**Flagellum-specific ATP synthase (fliI) in Helicobacter pylori**

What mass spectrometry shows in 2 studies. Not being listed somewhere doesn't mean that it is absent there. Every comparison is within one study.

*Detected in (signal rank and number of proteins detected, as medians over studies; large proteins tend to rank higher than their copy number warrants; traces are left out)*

- cultured cells	#1500 of 2800 (1 study)

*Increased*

- trypsin shaving vs no trypsin, 10 min, unfixed cells — shaving supernatant of live Helicobacter pylori strain J99 cells — 3.3-fold (n=4)
- trypsin shaving vs no trypsin, 20 min, unfixed cells — shaving supernatant of live Helicobacter pylori strain J99 cells — 4.4-fold (n=4)
- trypsin shaving vs no trypsin, 30 min, unfixed cells — shaving supernatant of live Helicobacter pylori strain J99 cells — 4.5-fold (n=4)
- trypsin shaving vs no trypsin, 30 min, PFA-fixed cells — shaving supernatant of live Helicobacter pylori strain J99 cells — 2.2-fold (n=4)